Title: PF3D7_1146500 Leucine-rich repeat protein, Plasmodium falciparum

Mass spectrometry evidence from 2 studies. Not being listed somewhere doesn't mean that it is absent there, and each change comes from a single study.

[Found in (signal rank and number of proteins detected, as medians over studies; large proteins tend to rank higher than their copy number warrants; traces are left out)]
* stage V gametocytes  #1300 of 2300 (1 study)
* cultured cells  #2900 of 4100 (1 study)

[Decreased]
* GID2 knockout vs wild type, in Plasmodium falciparum parasites in cultured human red blood cells, whole cell lysate: 3.3x (n=5)
* DPL deletion vs wild type, day 6, in Plasmodium falciparum IGP2 gametocytes in cultured human red blood cells: 5.1x (n=4)
* DPL deletion vs wild type, day 9, in Plasmodium falciparum IGP2 gametocytes in cultured human red blood cells: 7.8x (n=4)
* DPL deletion vs wild type, day 12, in Plasmodium falciparum IGP2 gametocytes in cultured human red blood cells: 8.8x (n=4)